Glycine max ALDH2B5 – Aldehyde dehydrogenase domain-containing protein [I1KXG9]

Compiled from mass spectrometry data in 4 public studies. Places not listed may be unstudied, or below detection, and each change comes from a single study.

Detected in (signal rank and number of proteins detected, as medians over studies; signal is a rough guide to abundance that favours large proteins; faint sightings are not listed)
- alternative protein food	#280 of 4300 (1 study)
- miso (microbial community with Glycine max)	#160 of 1200 (1 study)
- seed	#300 of 3500 (1 study)
- tofu	#200 of 1300 (1 study)
- tempeh (microbial community with Glycine max)	#230 of 1100 (1 study)
- radicle	#1600 of 3100 (1 study)